## Vibrio cholerae ilvC – Ketol-acid reductoisomerase (NADP(+)) [Q9KVI4]

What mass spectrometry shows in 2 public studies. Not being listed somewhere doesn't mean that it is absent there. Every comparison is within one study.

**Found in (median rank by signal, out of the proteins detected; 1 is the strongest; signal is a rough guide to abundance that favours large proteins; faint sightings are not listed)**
• cultured cells | rank 410 of 2200 (1 study)

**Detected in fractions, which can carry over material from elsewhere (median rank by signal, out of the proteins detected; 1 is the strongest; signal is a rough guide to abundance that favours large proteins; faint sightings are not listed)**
• cultured cells, membranes | rank 420 of 1700 (1 study)

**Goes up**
• rpoN knockout vs wild type, in Vibrio cholerae cells: 1.5-fold (n=4)
• luxO knockout vs wild type, in Vibrio cholerae cells: 1.4-fold (n=4)
• rpoN knockout vs parent strain, in Vibrio cholerae N16961 cells: 1.4-fold (n=4)

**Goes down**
• luxO and hapR double knockout vs luxO knockout, in Vibrio cholerae cells: 1.5-fold (n=4)